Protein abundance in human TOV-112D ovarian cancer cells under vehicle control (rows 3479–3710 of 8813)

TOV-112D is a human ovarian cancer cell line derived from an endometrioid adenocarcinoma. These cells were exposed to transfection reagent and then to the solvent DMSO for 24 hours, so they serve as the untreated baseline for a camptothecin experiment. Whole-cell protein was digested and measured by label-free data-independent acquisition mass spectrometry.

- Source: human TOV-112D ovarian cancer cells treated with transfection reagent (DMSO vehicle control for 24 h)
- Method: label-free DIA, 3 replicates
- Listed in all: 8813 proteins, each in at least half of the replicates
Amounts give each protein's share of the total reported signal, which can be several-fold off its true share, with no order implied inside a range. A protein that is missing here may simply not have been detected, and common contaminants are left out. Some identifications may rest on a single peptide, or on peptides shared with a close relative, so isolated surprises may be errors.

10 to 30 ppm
- ACBD5 (Acyl-CoA-binding domain-containing protein 5)
- AGO2 (Protein argonaute-2)
- AIDA (Axin interactor, dorsalization-associated protein)
- ALG2 (Alpha-1,3/1,6-mannosyltransferase ALG2)
- ANO10 (Anoctamin-10)
- AP1G2 (AP-1 complex subunit gamma-like 2)
- ARFIP2 (Arfaptin-2)
- ARG2 (Arginase-2, mitochondrial)
- ARIH2 (E3 ubiquitin-protein ligase ARIH2)
- ARMC6 (Armadillo repeat-containing protein 6)
- ATG16L1 (Autophagy-related protein 16-1)
- ATPAF1 (ATP synthase mitochondrial F1 complex assembly factor 1)
- BCL10 (B-cell lymphoma/leukemia 10)
- BICD2 (Protein bicaudal D homolog 2)
- BRAT1 (Integrator complex assembly factor BRAT1)
- BRD8 (Bromodomain-containing protein 8)
- BUB1B (Mitotic checkpoint serine/threonine-protein kinase BUB1 beta)
- BUD13 (BUD13 homolog)
- CAVIN1 (Caveolae-associated protein 1)
- CCDC9 (Coiled-coil domain-containing protein 9)
- CCDC93 (Coiled-coil domain-containing protein 93)
- CD276 (CD276 antigen)
- CD47 (Leukocyte surface antigen CD47)
- CDC42EP4 (Cdc42 effector protein 4)
- CEP152 (Centrosomal protein of 152 kDa)
- CERS6 (Ceramide synthase 6)
- CHMP2B (Charged multivesicular body protein 2b)
- CHMP4A (Charged multivesicular body protein 4a)
- CHUK (Inhibitor of nuclear factor kappa-B kinase subunit alpha)
- CIAO2B (Cytosolic iron-sulfur assembly component 2B)
- CLCN3 (H(+)/Cl(-) exchange transporter 3)
- CLP1 (Polyribonucleotide 5'-hydroxyl-kinase Clp1)
- CMSS1 (Protein CMSS1)
- CMTR1 (Cap-specific mRNA (nucleoside-2'-O-)-methyltransferase 1)
- CNBP (CCHC-type zinc finger nucleic acid binding protein)
- COG2 (Conserved oligomeric Golgi complex subunit 2)
- COMMD1 (COMM domain-containing protein 1)
- COMMD8 (COMM domain-containing protein 8)
- COPRS (Coordinator of PRMT5 and differentiation stimulator)
- CPLX1 (Complexin-1)
- CPT2 (Carnitine O-palmitoyltransferase 2, mitochondrial)
- CPVL (Probable serine carboxypeptidase CPVL)
- CREB1 (Cyclic AMP-responsive element-binding protein 1)
- CTDSPL2 (CTD small phosphatase-like protein 2)
- DBR1 (Lariat debranching enzyme)
- DBT (Lipoamide acyltransferase component of branched-chain alpha-keto acid dehydrogenase complex, mitochondrial)
- DCUN1D5 (DCN1-like protein 5)
- DDX31 (ATP-dependent DNA helicase DDX31)
- DHFR (Dihydrofolate reductase)
- DHPS (Deoxyhypusine synthase)
- DMXL1 (DmX-like protein 1)
- DNAJC17 (DnaJ homolog subfamily C member 17)
- DUS2 (tRNA-dihydrouridine(20) synthase [NAD(P)+]-like)
- DUSP11 (RNA/RNP complex-1-interacting phosphatase)
- DYRK1A (Dual specificity tyrosine-phosphorylation-regulated kinase 1A)
- EHD4 (EH domain-containing protein 4)
- EHMT1 (Histone-lysine N-methyltransferase EHMT1)
- ELP3 (Elongator complex protein 3)
- ERAP1 (Endoplasmic reticulum aminopeptidase 1)
- ERCC1 (DNA excision repair protein ERCC-1)
- ERCC2 (General transcription and DNA repair factor IIH helicase subunit XPD)
- EXOC1 (Exocyst complex component 1)
- FASTKD1 (FAST kinase domain-containing protein 1, mitochondrial)
- FBXO7 (F-box only protein 7)
- FBXW5 (F-box/WD repeat-containing protein 5)
- FECH (Ferrochelatase, mitochondrial)
- FHL2 (Four and a half LIM domains protein 2)
- FIBP (Acidic fibroblast growth factor intracellular-binding protein)
- FKBP15 (FK506-binding protein 15)
- FLYWCH2 (FLYWCH family member 2)
- FNBP4 (Formin-binding protein 4)
- FTO (Alpha-ketoglutarate-dependent dioxygenase FTO)
- FXN (Frataxin, mitochondrial)
- GDAP1 (Ganglioside-induced differentiation-associated protein 1)
- GEMIN6 (Gem-associated protein 6)
- GGCX (Vitamin K-dependent gamma-carboxylase)
- GNPDA2 (Glucosamine-6-phosphate deaminase 2)
- GTF2E1 (General transcription factor IIE subunit 1)
- GTF2E2 (Transcription initiation factor IIE subunit beta)
- HABP4 (Intracellular hyaluronan-binding protein 4)
- HMCES (Abasic site processing protein HMCES)
- HMG20A (High mobility group protein 20A)
- HOXB5 (Homeobox protein Hox-B5)
- HSF1 (Heat shock factor protein 1)
- IMPA1 (Inositol monophosphatase 1)
- IRF2BP1 (Interferon regulatory factor 2-binding protein 1)
- IRGQ (Immunity-related GTPase family Q protein)
- KBTBD7 (Kelch repeat and BTB domain-containing protein 7)
- KCTD5 (BTB/POZ domain-containing protein KCTD5)
- KDM5C (Lysine-specific demethylase 5C)
- KIF23 (Kinesin-like protein KIF23)
- KIF3A (Kinesin-like protein KIF3A)
- KYAT3 (Kynurenine--oxoglutarate transaminase 3)
- LACTB (Serine beta-lactamase-like protein LACTB, mitochondrial)
- LDB1 (LIM domain-binding protein 1)
- LIN9 (Protein lin-9 homolog)
- LRP1 (Prolow-density lipoprotein receptor-related protein 1)
- LYSMD2 (LysM and putative peptidoglycan-binding domain-containing protein 2)
- MAP2K6 (Dual specificity mitogen-activated protein kinase kinase 6)
- MARCHF5 (E3 ubiquitin-protein ligase MARCHF5)
- MCFD2 (Multiple coagulation factor deficiency protein 2)
- MCU (Calcium uniporter protein, mitochondrial)
- MECR (Enoyl-[acyl-carrier-protein] reductase, mitochondrial)
- MED16 (Mediator of RNA polymerase II transcription subunit 16)
- MEN1 (Menin)
- METTL5 (rRNA N(6)-adenosine-methyltransferase METTL5)
- MIS12 (Protein MIS12 homolog)
- MKRN2 (E3 ubiquitin-protein ligase makorin-2)
- MMAB (Corrinoid adenosyltransferase MMAB)
- MPHOSPH8 (M-phase phosphoprotein 8)
- MPI (Mannose-6-phosphate isomerase)
- MRPL55 (Large ribosomal subunit protein mL55)
- MTUS1 (Microtubule-associated tumor suppressor 1)
- MZT2A (Mitotic-spindle organizing protein 2A)
- NCAPD3 (Condensin-2 complex subunit D3)
- NCBP2AS2 (Protein NCBP2AS2)
- NCBP3 (Nuclear cap-binding protein subunit 3)
- NDE1 (Nuclear distribution protein nudE homolog 1)
- NFATC4 (Nuclear factor of activated T-cells, cytoplasmic 4)
- NIPA1 (Magnesium transporter NIPA1)
- NKAP (NF-kappa-B-activating protein)
- NME3 (Nucleoside diphosphate kinase 3)
- NOL12 (Nucleolar protein 12)
- NSMCE2 (E3 SUMO-protein ligase NSE2)
- NTMT1 (N-terminal Xaa-Pro-Lys N-methyltransferase 1)
- NUDT11 (Diphosphoinositol polyphosphate phosphohydrolase 3-beta)
- ORMDL2 (ORM1-like protein 2)
- OSGEPL1 (tRNA N6-adenosine threonylcarbamoyltransferase, mitochondrial)
- PAIP1 (Polyadenylate-binding protein-interacting protein 1)
- PARL (Presenilin-associated rhomboid-like protein, mitochondrial)
- PATL1 (Protein PAT1 homolog 1)
- PBXIP1 (Pre-B-cell leukemia transcription factor-interacting protein 1)
- PCYOX1L (Prenylcysteine oxidase 1-like)
- PDCD4 (Programmed cell death protein 4)
- PDRG1 (p53 and DNA damage-regulated protein 1)
- PELO (Protein pelota homolog)
- PHKG2 (Phosphorylase b kinase gamma catalytic chain, liver/testis isoform)
- PIK3C2A (Phosphatidylinositol 4-phosphate 3-kinase C2 domain-containing subunit alpha)
- PIK3C3 (Phosphatidylinositol 3-kinase catalytic subunit type 3)
- PIP4K2C (Phosphatidylinositol 5-phosphate 4-kinase type-2 gamma)
- PIP4P1 (Type 1 phosphatidylinositol 4,5-bisphosphate 4-phosphatase)
- PKN1 (Serine/threonine-protein kinase N1)
- POGLUT1 (Protein O-glucosyltransferase 1)
- POLE (DNA polymerase epsilon catalytic subunit A)
- PRORP (Mitochondrial ribonuclease P catalytic subunit)
- PTDSS1 (Phosphatidylserine synthase 1)
- PXK (PX domain-containing protein kinase-like protein)
- RAB31 (Ras-related protein Rab-31)
- RAB8B (Ras-related protein Rab-8B)
- RAI1 (Retinoic acid-induced protein 1)
- REPS1 (RalBP1-associated Eps domain-containing protein 1)
- RERE (Arginine-glutamic acid dipeptide repeats protein)
- REXO4 (RNA exonuclease 4)
- RFK (Riboflavin kinase)
- RFX1 (MHC class II regulatory factor RFX1)
- RGS10 (Regulator of G-protein signaling 10)
- RIMOC1 (RAB7A-interacting MON1-CCZ1 complex subunit 1)
- RMC1 (Regulator of MON1-CCZ1 complex)
- RNF7 (RING-box protein 2)
- RTF2 (Replication termination factor 2)
- RUSF1 (RUS family member 1)
- SDHAF4 (Succinate dehydrogenase assembly factor 4, mitochondrial)
- SDSL (Serine dehydratase-like)
- SERINC1 (Serine incorporator 1)
- SIL1 (Nucleotide exchange factor SIL1)
- SIN3A (Paired amphipathic helix protein Sin3a)
- SIPA1 (Signal-induced proliferation-associated protein 1)
- SLC20A1 (Sodium-dependent phosphate transporter 1)
- SLC25A20 (Mitochondrial carnitine/acylcarnitine carrier protein)
- SLC29A1 (Equilibrative nucleoside transporter 1)
- SLC33A1 (Acetyl-coenzyme A transporter 1)
- SLMAP (Sarcolemmal membrane-associated protein)
- SMAP (Small acidic protein)
- SMIM20 (Small integral membrane protein 20)
- SMIM8 (Small integral membrane protein 8)
- SNUPN (Snurportin-1)
- SPATA2 (Spermatogenesis-associated protein 2)
- SPRYD7 (SPRY domain-containing protein 7)
- SREK1 (Splicing regulatory glutamine/lysine-rich protein 1)
- SS18 (Protein SSXT)
- SSNA1 (Microtubule nucleation factor SSNA1)
- STAT2 (Signal transducer and activator of transcription 2)
- STAT3 (Signal transducer and activator of transcription 3)
- STK38 (Serine/threonine-protein kinase 38)
- STRADA (STE20-related kinase adapter protein alpha)
- STXBP2 (Syntaxin-binding protein 2)
- STXBP3 (Syntaxin-binding protein 3)
- SUGCT (Succinyl-CoA:glutarate CoA-transferase)
- SUN2 (SUN domain-containing protein 2)
- SUOX (Sulfite oxidase, mitochondrial)
- SYNRG (Synergin gamma)
- TAF7 (Transcription initiation factor TFIID subunit 7)
- TAP1 (Antigen peptide transporter 1)
- TASOR2 (Protein TASOR 2)
- TIGAR (Fructose-2,6-bisphosphatase TIGAR)
- TIMELESS (Protein timeless homolog)
- TIMM29 (Mitochondrial import inner membrane translocase subunit Tim29)
- TKFC (Triokinase/FMN cyclase)
- TMEM109 (Voltage-gated monoatomic cation channel TMEM109)
- TMEM161A (Transmembrane protein 161A)
- TMEM209 (Transmembrane protein 209)
- TMT1B (Thiol S-methyltransferase TMT1B)
- TRAPPC13 (Trafficking protein particle complex subunit 13)
- TRIM2 (Tripartite motif-containing protein 2)
- TRIM33 (E3 ubiquitin-protein ligase TRIM33)
- TRIP10 (Cdc42-interacting protein 4)
- TRUB1 (Pseudouridylate synthase TRUB1)
- TSEN34 (tRNA-splicing endonuclease subunit Sen34)
- TUBGCP3 (Gamma-tubulin complex component 3)
- TXNDC15 (Thioredoxin domain-containing protein 15)
- UBE3C (Ubiquitin-protein ligase E3C)
- UBE4A (Ubiquitin conjugation factor E4 A)
- UBL7 (Ubiquitin-like protein 7)
- UBR2 (E3 ubiquitin-protein ligase UBR2)
- UBXN1 (UBX domain-containing protein 1)
- UNG (Uracil-DNA glycosylase)
- UQCC1 (Ubiquinol-cytochrome c reductase complex assembly factor 1)
- USP53 (Ubiquitin carboxyl-terminal hydrolase 53)
- UTP25 (U3 small nucleolar RNA-associated protein 25 homolog)
- UXT (Protein UXT)
- VKORC1 (Vitamin K epoxide reductase complex subunit 1)
- VPS26B (Vacuolar protein sorting-associated protein 26B)
- VPS28 (Vacuolar protein sorting-associated protein 28 homolog)
- VPS72 (Vacuolar protein sorting-associated protein 72 homolog)
- WDR6 (tRNA (34-2'-O)-methyltransferase regulator WDR6)
- WIPF2 (WAS/WASL-interacting protein family member 2)
- XPO4 (Exportin-4)
- YTHDC1 (YTH domain-containing protein 1)
- ZFC3H1 (Zinc finger C3H1 domain-containing protein)
- ZMYND8 (MYND-type zinc finger-containing chromatin reader ZMYND8)
- ZNF428 (Zinc finger protein 428)
- ZNHIT6 (Box C/D snoRNA protein 1)